Gallus gallus CRELD1 Cysteine rich with EGF like domains 1

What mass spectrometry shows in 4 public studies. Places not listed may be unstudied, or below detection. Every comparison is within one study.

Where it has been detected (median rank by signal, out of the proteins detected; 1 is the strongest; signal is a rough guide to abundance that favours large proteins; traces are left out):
brain  no. 3100 of 6300 (1 study)
liver  no. 3100 of 5300 (1 study)
chondrogenic micromass culture  no. 3800 of 5900 (1 study)

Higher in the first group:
chondrogenic micromass cultures from chicken embryonic limb bud chondroprogenitor cells; day 15 vs day 1 of chondrogenic culture: 2.1-fold (n=3)
chondrogenic micromass cultures from chicken embryonic limb bud chondroprogenitor cells; day 6 vs day 1 of chondrogenic culture: 2.3-fold (n=3)

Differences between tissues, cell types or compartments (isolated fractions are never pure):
Gallus gallus embryo cells; migrasomes (collagen) vs cell body: 2-fold higher (n=3)